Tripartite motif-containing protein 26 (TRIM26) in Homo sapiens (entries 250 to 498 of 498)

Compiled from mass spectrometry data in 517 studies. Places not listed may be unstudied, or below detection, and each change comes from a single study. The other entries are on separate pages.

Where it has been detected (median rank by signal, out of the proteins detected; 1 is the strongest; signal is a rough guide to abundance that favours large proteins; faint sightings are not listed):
• mesenchymal stem cells  no. 3900 of 6900 (2 studies, 3700 to 4100)
• Ewing sarcoma cells  no. 4000 of 7300 (1 study)
• peripheral blood mononuclear cells  no. 3700 of 6100 (4 studies, 3400 to 4300)
• JeKo-1 cells  no. 3500 of 5500 (1 study)
• luminal progenitor cells  no. 3600 of 5800 (1 study)
• PL-21 cells  no. 3600 of 5700 (1 study)
• fibroblasts (Homo sapiens with human cytomegalovirus)  no. 3800 of 6600 (1 study)
• K029A cells  no. 3800 of 6600 (1 study)
• SW480 cells  no. 4100 of 7400 (6 studies, 2600 to 5100)
• HepG2 cells  no. 4200 of 7800 (12 studies, middle half 3600 to 4700)
• ML-2 cells  no. 3600 of 5800 (1 study)
• Caco-2 cells (Homo sapiens with Severe acute respiratory syndrome coronavirus 2)  no. 3700 of 6100 (2 studies, 3400 to 4000)
• HAP1 cells  no. 4000 of 7100 (9 studies, middle half 3700 to 4100)
• HFF-1 cells (Homo sapiens with Human betaherpesvirus 5)  no. 3400 of 5100 (1 study)
• jejunal mucosa  no. 3800 of 6400 (1 study)
• ME-1 cells  no. 3600 of 5800 (1 study)
• induced neurons  no. 4200 of 7800 (2 studies, 3500 to 5000)
• osteosarcoma cells  no. 4000 of 7100 (1 study)
• bronchial epithelial cells (Homo sapiens with Severe acute respiratory syndrome-related coronavirus)  no. 3500 of 5400 (1 study)
• OCI-AML5 cells  no. 3700 of 5900 (1 study)
• A2780 cells  no. 4200 of 7600 (2 studies, 3900 to 4500)
• iPSC-derived neuronal cells  no. 4200 of 7600 (1 study)
• Hep3B2.1-7 cells  no. 3900 of 6600 (1 study)
• Huh7 cells (Homo sapiens with SARS coronavirus)  no. 3900 of 6500 (1 study)
• HCCLM3 cells  no. 3700 of 5800 (1 study)
• iPSC-derived macrophages  no. 4100 of 7200 (2 studies, 2600 to 5600)
• Huh7 cells  no. 4200 of 7600 (7 studies, 2300 to 5100)
• giant cell tumor of bone cells  no. 4100 of 7000 (1 study)
• low-grade serous ovarian carcinoma cell lines  no. 3600 of 5500 (1 study)
• SUM159PT cells  no. 4100 of 7200 (1 study)
• kidney tubules  no. 3400 of 5000 (1 study)
• bronchial epithelial cells (Homo sapiens with Severe acute respiratory syndrome coronavirus 2)  no. 3600 of 5400 (1 study)
• hepatocytes  no. 3500 of 5100 (1 study)
• KM12 cells  no. 4000 of 6700 (1 study)
• vertebra bone marrow  no. 3600 of 5400 (1 study)
• naive T cells  no. 3600 of 5400 (1 study)
• Mono-Mac-6 cells  no. 3800 of 6000 (1 study)
• SW620 cells  no. 4000 of 6800 (3 studies, 1600 to 4400)
• cardiac organoids  no. 4000 of 6600 (1 study)
• DU145 cells  no. 3800 of 6000 (1 study)
• Panc 10.05 cells  no. 3600 of 5500 (1 study)
• ovarian clear cell carcinoma cells  no. 3800 of 6100 (1 study)
• ovarian tumor  no. 4600 of 8900 (1 study)
• WM239A cells  no. 4200 of 7200 (1 study)
• PANC-1 cells  no. 4300 of 7800 (3 studies, 3400 to 4600)
• Merkel cell carcinoma xenograft tumor (Homo sapiens with Mus musculus)  no. 5100 of 11000 (1 study)
• placenta barrier model  no. 4100 of 7000 (1 study)
• BLM cells  no. 4300 of 7700 (1 study)
• brain microvascular endothelial cells  no. 3900 of 6300 (2 studies, 3400 to 4500)
• MM6 cells  no. 3800 of 5900 (1 study)
• EA.hy926 cells  no. 4400 of 7900 (2 studies, 4100 to 4700)
• iPSC-derived retinal pigment epithelium  no. 4300 of 7600 (1 study)
• NB4 cells  no. 3800 of 6000 (1 study)
• iPSC-derived astrocytes  no. 4100 of 6900 (3 studies, 3600 to 4600)
• thoracic aorta  no. 4100 of 6800 (1 study)
• MEG-01 cells  no. 4300 of 7300 (2 studies, 3800 to 4800)
• KYSE-270 cells  no. 4500 of 8300 (1 study)
• head and neck squamous cell carcinoma tumor  no. 4800 of 9200 (1 study)
• 293T cells (Homo sapiens with Severe acute respiratory syndrome coronavirus 2)  no. 4400 of 7600 (1 study)
• SK-N-BE(2) cells (Homo sapiens with Human alphaherpesvirus 3)  no. 3800 of 5600 (1 study)
• HEL92.1.7 cells  no. 3900 of 5800 (1 study)
• MV4-11 cells  no. 4200 of 7000 (4 studies, 4000 to 4600)
• melanoma  no. 4300 of 7300 (1 study)
• U1 cells (Homo sapiens with Human immunodeficiency virus 1)  no. 4100 of 6400 (1 study)
• 293T cells  no. 4400 of 7600 (1 study)
• NCI-H2030 cells  no. 4000 of 6200 (1 study)
• bone marrow mesenchymal stem cells  no. 4300 of 7100 (1 study)
• osteoblasts  no. 4300 of 7100 (1 study)
• N/TERT-1 keratinocytes  no. 4200 of 6900 (1 study)
• KG-1a cells  no. 4000 of 6000 (1 study)
• SET-2 cells  no. 4000 of 5900 (1 study)
• BE(2)-C cells  no. 4400 of 7400 (1 study)
• iPSC-derived endothelial cells  no. 4200 of 6700 (1 study)
• Huh7 cells (Homo sapiens with MERS coronavirus)  no. 4300 of 6900 (1 study)
• LP-1 cells  no. 4700 of 8100 (1 study)
• KBM-7 cells  no. 4500 of 7500 (1 study)
• Huh7 cells (Homo sapiens with Severe acute respiratory syndrome coronavirus 2)  no. 4600 of 7600 (1 study)
• synovial fibroblasts  no. 4100 of 6000 (1 study)
• liver sinusoidal endothelial cells  no. 4400 of 6800 (1 study)
• TT cells  no. 4800 of 8100 (1 study)
• medulloblastoma  no. 4800 of 8200 (1 study)
• Ishikawa cells  no. 4400 of 6800 (1 study)
• GSC456 glioblastoma stem cells  no. 4500 of 7000 (1 study)
• K562 cells  no. 4800 of 7900 (2 studies, 4300 to 5300)
• iPSC-derived neural cells  no. 4900 of 8300 (1 study)
• medulloblastoma tumor  no. 4900 of 8300 (1 study)
• PSN1 cells  no. 5100 of 8900 (1 study)
• OCI-AML3 cells  no. 4200 of 6000 (1 study)
• HEK293 Flp-In cells  no. 5000 of 8400 (1 study)
• HPAC cells  no. 4300 of 6100 (1 study)
• mesangial cells  no. 4500 of 6800 (1 study)
• pericytes  no. 4400 of 6500 (1 study)
• jejunal enteroids  no. 4500 of 6700 (1 study)
• hepatic stellate cells  no. 4500 of 6400 (1 study)
• prostate cancer organoids  no. 4700 of 7100 (1 study)
• pericytes (Homo sapiens with Human immunodeficiency virus 1 with Severe acute respiratory syndrome coronavirus 2)  no. 4500 of 6500 (1 study)
• liver metastasis  no. 4700 of 7000 (1 study)
• MD55A3 cells  no. 5000 of 7700 (1 study)
• leukemic stem/progenitor cells  no. 5100 of 7800 (1 study)
• CD34+ hematopoietic stem/progenitor cells  no. 4800 of 7000 (1 study)
• EBC-1 cells  no. 4800 of 7100 (1 study)
• SK-N-BE(2) cells  no. 5000 of 7600 (1 study)
• mobilized peripheral blood CD34+ cells  no. 5300 of 8300 (1 study)
• articular chondrocytes  no. 5000 of 7200 (1 study)
• SU.86.86 cells  no. 5500 of 7900 (1 study)

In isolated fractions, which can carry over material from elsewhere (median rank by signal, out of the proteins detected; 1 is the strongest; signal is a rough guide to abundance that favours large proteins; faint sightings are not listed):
• hippocampus, RIPA buffer extract  no. 500 of 4200 (1 study)
• HIPEC cells, extracellular vesicles  no. 440 of 2200 (1 study)
• HIPEC cells, extracellular vesicles (Homo sapiens with Human betaherpesvirus 5)  no. 550 of 2300 (1 study)
• virions (Human betaherpesvirus 5 with Homo sapiens)  no. 510 of 1800 (1 study)
• hippocampus, lysis buffer extract  no. 1100 of 4300 (1 study)
• fibroblasts, cytosol (Homo sapiens with Murine respirovirus)  no. 1400 of 5900 (1 study)
• RPE1 cells, chromatin  no. 1300 of 4600 (1 study)
• LAPC-4 cells, extracellular vesicles  no. 1700 of 5600 (1 study)
• fibroblasts, cytosol  no. 1800 of 6100 (1 study)

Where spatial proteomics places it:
• cytosol  NCI-H727 cells, SGBS preadipocytes, iNeurons
• lysosome (UniProt gives cytoplasm and nucleus)  MRC-5 cells, fibroblasts

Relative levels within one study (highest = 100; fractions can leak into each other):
• HCC1187 cells 100, HCC1937 cells 74, HCC1954 cells 71, LCC2 cells 70, down to HCC1569 cells 50
• MDA-MB-468 cells 100, MDA-MB-231 cells 87, MDA-MB-453 cells 83, HCC1937 cells 82, down to HCC1599 cells 47
• SD-1 cells 100, KG-1 cells 99, RS4;11 cells 97, UT-7 cells 89, down to THP-1 cells 29
• COR-L24 cells 100, KYSE-270 cells 57, TT cells 48, SU.86.86 cells 32
• 2102Ep cells 100, foreskin fibroblasts 96
• Hep3B cells 100, PLC/PRF/5 cells 92, HLE cells 60, PH5CH hepatocytes 56, down to SNU-182 cells 18
• NCI-H1975 cells 100, MCF7 cells 91, LPS141 cells 71, Jurkat cells 68, down to BLM cells 43
• SW1990 cells 100, AsPC-1 cells 90, MIA PaCa-2 cells 69, Panc 10.05 cells 66, down to HPAC cells 46
• Hep3B cells 100, PLC/PRF/5 cells 91, HLE cells 60, HLF cells 56, down to SNU-182 cells 18
• fractions of neural stem cells: nucleus 100, whole 54, cytosol 36
• fractions of HEK293T cells: microsomes 100, whole 92, SEC61b-positive ER membrane vesicles 52
• fractions of MDA-MB-231 cells: blebbisomes 100, large extracellular vesicles 80, small extracellular vesicles 47, motile vesicles 42

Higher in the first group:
• NS1 G184R vs NS1 G184 virus (F103/M106 background) [human A549 cells]: 3.7-fold (n=6)
• NS1 G184R vs NS1 G184 virus (dsRNA-binding mutant, F103/M106 background) [human A549 cells]: 5.9-fold (n=6)
• influenza A virus infection (18 h) vs mock [human A549 cells]: 1.9-fold (n=3)
• IFN-beta deltaS13 10x vs mock [human A549 lung epithelial cells carrying an ISG15-promoter Renilla reporter (AIR cells)]: 2-fold (n=3)
• nsp15 H235A EndoU mutant vs wild-type SARS-CoV-2 (72 h) [human stem cell-derived lung alveolar type II epithelial cells]: 1.5-fold (n=3)
• Sendai virus infection vs uninfected [subcellular fractions of human fibroblast cells]: 1.4-fold (n=3)
• Sendai virus (8 h) vs uninfected [human fibroblast cells]: 1.4-fold (n=2)
• IFNα2a vs untreated, in USP18 knockout [human HAP1 cells]: quantified only in KO + IFN (n=3)
• AOX expression in COX6B1 knockout vs COX6B1 knockout [human HEK293 cells]: 2-fold (n=3)
• chronic heat stress 39 °C for 1 day vs 37 °C, wild type [human HEK293T cells]: 2.4-fold (n=3)
• MG132 vs DMSO in cysteine-free medium [human HEK293T cells]: 1.6-fold (n=4)
• MG132 (from 2 h after infection) vs no MG132, in vaccinia virus infection at 12 h [human HFFF-TERT fibroblasts]: 1.5-fold (n=3)
• heat-inactivated MVA (18 h) vs mock-infected [human HFFF-TERT telomerase-immortalised foreskin fibroblasts]: 2.2-fold (n=2)
• interferon gamma vs untreated [cultured human umbilical vein endothelial cells]: 1.6-fold (n=3)
• Ngn2-induced neurons (18 days) vs hiPSCs [human hiPSC-derived Ngn2-induced neurons vs human hiPSCs]: 1.8-fold (n=2)
• day 1 vs day 0 of neuronal differentiation [H9 human embryonic stem cells differentiating into induced neurons by NGN2 induction]: 1.8-fold (n=2)
• day 2 vs day 0 of neuronal differentiation [H9 human embryonic stem cells differentiating into induced neurons by NGN2 induction]: 1.9-fold (n=2)
• day 8 vs day 0 of neuronal differentiation [H9 human embryonic stem cells differentiating into induced neurons by NGN2 induction]: 1.4-fold (n=2)
• day 12 vs day 0 of neuronal differentiation [H9 human embryonic stem cells differentiating into induced neurons by NGN2 induction]: 1.3-fold (n=2)
• iPSC 201B7 vs parental dermal fibroblasts [human induced pluripotent stem cells 201B7 vs human dermal fibroblasts HDF1388 in culture]: 2.3-fold (n=3)
• JC polyomavirus infection (day 14) vs mock infection [small extracellular vesicles from the supernatant of human iPSC-derived astrocytes]: quantified only in JCPyV D14 (n=4)
• day 3 of neuronal differentiation vs undifferentiated iPSCs [human KOLF2.1J iPSCs differentiated into neurons in culture]: 2.3-fold (n=5)
• day 3 vs day 0 of doxycycline-induced NGN3 differentiation [human NGN3-inducible iPSC-derived neurons (NGN3m line) differentiated in culture]: 2.1-fold (n=3)
• apical-out suspension culture vs Matrigel culture, both in differentiation medium for 6 days [human jejunal enteroids derived from adult stem cells]: 4.1-fold (n=4)
• erdafitinib-resistant vs parental [human JMSU1 bladder cancer cells]: 1.6-fold (n=3)
• hepatocellular carcinoma tumor vs adjacent non-tumor tissue [liver tissue from patients with hepatocellular carcinoma]: 1.7-fold (n=124)
• MALAT1 knockdown vs negative control [human LM3 hepatocellular carcinoma cells]: 2-fold (n=3)
• palbociclib alone (enlarged) vs palbociclib plus Torin1 for 6 days [human RPE1 cells arrested in G1 with palbociclib]: 1.4-fold (n=3)
• enlarged cells vs contact-inhibited cells, both in palbociclib for 6 days [human RPE1 cells arrested in G1 with palbociclib]: 1.4-fold (n=3)
• VZV infection (48 h) vs uninfected [human SK-N-BE2 neuroblastoma cells]: 1.8-fold (n=12)
• IFNγ priming vs no priming, both infected with EPEC-1 for 2 h [human SNU-C5 colorectal cancer cells]: 1.4-fold (n=2)
• 40 nM bis-HTE-dd-cGAMP for 18 h vs untreated [human THP-1 monocytic cells]: 2-fold (n=4)
• heat-inactivated MVA (12 h) vs mock-infected (12 h) [PMA-differentiated human THP-1 macrophages]: 1.6-fold (n=2)
• PMA-differentiated M0 macrophages vs undifferentiated THP-1 monocytes [PMA-differentiated human THP-1 macrophages vs human THP-1 cells]: 1.9-fold (n=3)
• tRNALeu(TAA) transfection vs no tRNA, both with 100 nM camptothecin [human TOV-112D ovarian cancer cells treated with transfection reagent]: 3-fold (n=3)
• 32 °C vs 37 °C in CPSF6 knockdown cells [human U-2 OS osteosarcoma cells]: 2.1-fold (n=4)
• prostratin vs untreated [human U937 promonocytic cells]: 1.4-fold (n=3)

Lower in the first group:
• 22Rv1 prostate cancer cells vs benign RWPE-1 cells, both in MEM [human 22Rv1 prostate cancer cells vs human RWPE-1 benign prostate epithelial cells]: 2.8-fold (n=3)
• CR-1-31-B (10 nM, 36 h) vs DMSO [human A375 melanoma cells]: quantified only in A375 DMSO (n=4)
• PR8 virus with NS1 F103/M106 infection vs mock [human A549 cells]: 4.2-fold (n=6)
• RTCB knockout vs non-targeting control, both pre-treated with interferon alpha [human A549 lung adenocarcinoma cells pre-treated with interferon alpha]: quantified only in NTC control (n=4)
• 24 h after induction vs uninduced, both DMSO vehicle [chromatin fraction of human BLaER1 cells]: 2.5-fold (n=3)
• 3D culture vs 2D culture [human C3A hepatocellular carcinoma cells]: 2.2-fold (n=3)
• day 43 vs day 0 of differentiation [human cerebral organoids derived from stem cells]: 1.5-fold (n=4)
• cysteine vs untreated [human cultured cells]: 1.7-fold (n=3)
• 14 days of differentiation (PBS) vs undifferentiated [human neural stem cells differentiated in culture for 14 days vs human neural stem cells in culture]: 1.7-fold (n=3)
• 20 µM berberine vs DMSO control [human DLD-1 colon cancer cells]: 2.2-fold (n=3, technical repeats)
• 40 µM berberine vs DMSO control [human DLD-1 colon cancer cells]: 2.7-fold (n=3, technical repeats)
• Barrett's esophagus vs normal esophagus [esophageal biopsies from humans]: 5.3-fold (n=5)
• gefitinib-resistant HCC827/GR vs parental HCC827 [human HCC827 lung adenocarcinoma cells]: 1.7-fold (n=3)
• 40 µM berberine vs DMSO control [human HCT116 colon cancer cells]: quantified only in control (n=3, technical repeats)
• BI03058451 (1 µM, 24 h) vs DMSO [human HEK293 cells]: 2.1-fold (n=3)
• cycloheximide (100 µg/ml, 24 h) vs DMSO [human HEK293 cells]: 1.5-fold (n=3)
• CC-885 (1 µM, 24 h) vs DMSO [human HEK293 cells]: 2-fold (n=3)
• COX6B1 knockout vs wild type [human HEK293 cells]: 1.8-fold (n=3)
• chronic heat stress 39 °C for 1 day vs 37 °C, Hsp90α knockout [human HEK293T cells]: 1.6-fold (n=3)
• NDUFAF4 knockout vs wild type [human HEK293T cells]: 1.8-fold (n=3)
• NDUFB3 knockout vs wild type [human HEK293T cells]: 1.6-fold (n=3)
• diclofenac plus interleukin-6 vs interleukin-6 alone [human HepG2 hepatoma cells]: 1.9-fold (n=3)
• diclofenac vs DMSO vehicle [human HepG2 hepatoma cells]: 2-fold (n=3)
• vaccinia virus 18 h vs 18 h mock [human HFFF-TERT fibroblasts]: 1.5-fold (n=3)
• Inflachromene (5 days) vs untreated [proliferative early-passage human IMR90 lung fibroblasts]: 1.6-fold (n=3)
• serum starvation (0.01% FBS, 1 day) vs complete medium [proliferative early-passage human IMR90 lung fibroblasts]: 1.5-fold (n=3)
• day 7 of neuronal induction vs undifferentiated iPSCs [human iPSC-derived cells carrying doxycycline-inducible NGN2, cultured feeder-free]: 2.2-fold (n=3)
• day 14 of neuronal induction vs undifferentiated iPSCs [human iPSC-derived cells carrying doxycycline-inducible NGN2, cultured feeder-free]: 1.7-fold (n=3)
• day 28 of neuronal differentiation vs undifferentiated iPSCs [human KOLF2.1J iPSCs differentiated into neurons in culture]: 1.8-fold (n=5)
• day 5 vs day 3 of doxycycline-induced NGN3 differentiation [human NGN3-inducible iPSC-derived neurons (NGN3m line) differentiated in culture]: 1.6-fold (n=3)
• day 11 of differentiation vs day 0 iPSCs [human Ff-I01 iPSCs differentiated into hepatocyte-like cells in 2D culture]: 1.6-fold (n=3)
• day 13 of differentiation vs day 0 iPSCs [human Ff-I01 iPSCs differentiated into hepatocyte-like cells in 2D culture]: 1.8-fold (n=3)
• day 17 of differentiation vs day 0 iPSCs [human Ff-I01 iPSCs differentiated into hepatocyte-like cells in 2D culture]: 2.2-fold (n=2)
• chronic BRAF-inhibitor resistant vs parental, both DMSO-treated [human K029A melanoma cells]: 1.9-fold (n=3)
• differentiation day 3 (72 h) vs proliferating myoblasts (day -1) [immortalized human KM155C25 skeletal muscle satellite cells]: 1.4-fold (n=3)
• differentiation day 4 (96 h) vs proliferating myoblasts (day -1) [immortalized human KM155C25 skeletal muscle satellite cells]: 1.4-fold (n=3)
• LNCaP prostate cancer cells vs benign RWPE-1 cells, both in MEM [human LNCaP prostate cancer cells vs human RWPE-1 benign prostate epithelial cells]: 3.1-fold (n=3)
• compound T (48 h) vs DMSO [human LNCaP cells]: 2.3-fold (n=3)
• TGF-β1 (10 days) vs untreated [human MCF10A cells]: 1.4-fold (n=2)
• co-culture with neural progenitor cells vs spheroids alone [human MCF-7 breast cancer cells FACS-sorted from 3D spheroids]: 1.4-fold (n=4)
• formalin-fixed paraffin-embedded vs fresh frozen preservation [WHO grade I meningioma tumour tissue from patients]: 1.6-fold (n=8)
• E14 (1 µM, 18 h) vs DMSO [human MM.1S multiple myeloma cells]: 2.4-fold (n=4)
• 100 nM crenolanib vs DMSO control [extracellular vesicles secreted by human MOLM-14 acute myeloid leukemia cells]: 1.8-fold (n=3)
• 10 nM crenolanib plus 50 nM HPI-1 vs DMSO control [extracellular vesicles secreted by human MOLM-14 acute myeloid leukemia cells]: 1.6-fold (n=3)
• IFN-γ (48 h) vs no IFN-γ, both with PTP4A1 siRNA [human NCI-H1944 lung adenocarcinoma cells]: 1.4-fold (n=3)
• 500 nM brequinar (7 days) vs DMSO [human PaTu-8902 pancreatic cancer cells]: 1.8-fold (n=3)
• 5 uM brequinar (7 days) vs DMSO [human PaTu-8902 pancreatic cancer cells]: 2.6-fold (n=3)
• PC3 prostate cancer cells vs benign RWPE-1 cells, both in MEM [human PC3 prostate cancer cells vs human RWPE-1 benign prostate epithelial cells]: 1.6-fold (n=3)
• compound T (48 h) vs DMSO [human PC3 cells]: 4.3-fold (n=3)
• 10 µM TBBPA vs DMSO (8 days) [in vitro differentiated human SGBS adipocytes]: 2.5-fold (n=4)
• 10 µM TCBPA vs DMSO (8 days) [in vitro differentiated human SGBS adipocytes]: 1.7-fold (n=4)
• retinoic acid in 10% FBS for 6 days vs undifferentiated [human SH-SY5Y neuroblastoma cells]: 1.8-fold (n=3)
• CDS2 knockout vs control sgRNA [human SK-MEL-2 melanoma cells]: 1.6-fold (n=4)
• hypoxia vs normoxia, both at pH 6.4 [human SW1222 colorectal cancer cells]: 2.6-fold (n=3)
• acidic pH 6.4 vs pH 7.4, both in hypoxia [human SW1222 colorectal cancer cells]: 2.2-fold (n=3)

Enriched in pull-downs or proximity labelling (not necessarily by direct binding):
• p62 pull-down vs IgG control, untreated cells [anti-p62 immunoprecipitates from human A549 cells vs IgG control immunoprecipitates from human A549 cells]: 5.5-fold (n=4)
• unmodified AMANZI A RNA pull-down vs sense control RNA pull-down [RNA pull-downs from nuclear extract of human cultured cells]: quantified only in AMANZI A unmodified (n=3)
• RAF1 catalytic domain-TurboID vs GFP-TurboID, both in full medium [streptavidin pull-downs of biotinylated proteins from human cells with doxycycline-inducible TurboID fusions]: 2.4-fold (n=3)
• RAF1 catalytic domain-TurboID vs GFP-TurboID, both serum starved for 20 h [streptavidin pull-downs of biotinylated proteins from human cells with doxycycline-inducible TurboID fusions]: 3.3-fold (n=3)
• RAF1 catalytic domain-TurboID vs GFP-TurboID, both amino acid starved for 30 min [streptavidin pull-downs of biotinylated proteins from human cells with doxycycline-inducible TurboID fusions]: 4.5-fold (n=3)
• His-VAPA pull-down vs His-GFP alone [His-tag pull-downs from cultured human cells]: 60-fold (n=4)
• ADAR1 p110 wild-type bait vs GFP control bait, no interferon [tagged-bait pull-downs from human Flp-In T-REx 293 cells]: quantified only in p110 WT untreated (n=3)
• ADAR1 p150 wild-type bait vs GFP control bait, no interferon [tagged-bait pull-downs from human Flp-In T-REx 293 cells]: quantified only in p150 WT untreated (n=2)
• FLAG-PYROXD1 pull-down vs parental control, without NADP+ [anti-FLAG immunoprecipitates from human HEK293 cells expressing FLAG-PYROXD1 vs anti-FLAG immunoprecipitates from human HEK293 cells (parental)]: 3-fold (n=3)
• FLAG-PYROXD1 pull-down vs parental control, with NADP+ [anti-FLAG immunoprecipitates from human HEK293 cells expressing FLAG-PYROXD1 vs anti-FLAG immunoprecipitates from human HEK293 cells (parental)]: 3.5-fold (n=3)
• AMP-Rlig1 pull-down vs bead control, unstressed cells [pull-downs with recombinant AMP-Rlig1 from lysates of human HEK293 Rlig1-knockout cells vs pull-downs with beads alone from lysates of human HEK293 Rlig1-knockout cells]: quantified only in AMP-Rlig1 (n=3)
• K57A-Rlig1 pull-down vs bead control, unstressed cells [pull-downs with recombinant K57A-Rlig1 from lysates of human HEK293 Rlig1-knockout cells vs pull-downs with beads alone from lysates of human HEK293 Rlig1-knockout cells]: quantified only in K57A-Rlig1 (n=3)
• TurboID-RNF10 (24 h) pull-down vs TurboID-eGFP (6 h induction) pull-down [streptavidin pull-downs of biotinylated proteins from human HEK293 Flp-In cells expressing TurboID-RNF10 vs streptavidin pull-downs of biotinylated proteins from human HEK293 Flp-In cells expressing TurboID-eGFP]: 8.6-fold (n=3)
• H1.2 pull-down vs empty beads [Strep-Tactin pull-downs from human HEK293T cell lysate]: quantified only in H1.2 (n=3)
• wild-type ZFP36L1-APEX2 pull-down vs GFP-APEX2 control [streptavidin pull-downs of APEX2-labelled proteins from human HEK293T cells expressing APEX2 fusion constructs]: 3.1-fold (n=3)
• CEP70 CC1-2 fragment pull-down vs RAF1 control pull-down [anti-FLAG pull-downs from human HEK293T cells transfected with N-terminal Strep-Flag-tagged constructs]: quantified only in CEP70 CC1-2 (n=6)
• Flag-p62 pull-down vs empty vector pull-down [anti-Flag pull-downs from human HEK293T cells]: quantified only in Flag-p62 (n=3)
• His-VHHp62 pull-down vs beads without VHHp62 [anti-His magnetic bead pull-downs from lysates of human Huh7 cells]: 4.4-fold (n=3)
• His6-Max pull-down vs His6-GFP control pull-down [His6-tagged bait pull-downs on m-IMAC columns from human MCF-7 cell lysate]: 7.1-fold (n=3, technical repeats)
• FLAG-CT45 pull-down vs FLAG alone [anti-FLAG pull-downs from human OVCAR5 cells]: quantified only in FLAG-CT45 (n=3)
• TurboID-RPA2 dark vs TurboID-mCherry-Cry2 control [streptavidin pull-downs of biotinylated proteins from human U-2 OS cells expressing TurboID-RPA2-mCherry-Cry2 vs streptavidin pull-downs of biotinylated proteins from human U-2 OS cells expressing TurboID-mCherry-Cry2]: 2.3-fold (n=6, technical repeats)
• MX2-TurboID fusion vs TurboID released from MX2 (T2A control), no interferon [streptavidin pull-downs of biotinylated proteins from human U87-MG cells expressing doxycycline-induced MX2 constructs with TurboID]: 22-fold (n=4)

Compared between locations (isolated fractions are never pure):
• nucleus vs cytosol, resting cells [Homo sapiens CD4+ T cells]: 1.9-fold lower (n=3)
• membrane/organelle fraction vs cytosol, resting cells [Homo sapiens CD4+ T cells]: 1.8-fold lower (n=3)
• embryonic stem cells vs foreskin fibroblasts [Homo sapiens]: quantified only in Fibroblasts (n=3)
• HUVECs vs iPSCs [Homo sapiens]: 1.6-fold higher (n=3)
• 100,000 g pellet vs 10,000 g pellet [extracellular vesicles from conditioned medium of human Jurkat cells]: 3.6-fold lower (n=3)
• nucleus vs whole cell input [human neural stem cells]: 1.8-fold higher (n=4)
• nucleus vs cytosol [human neural stem cells]: 2.4-fold higher (n=4)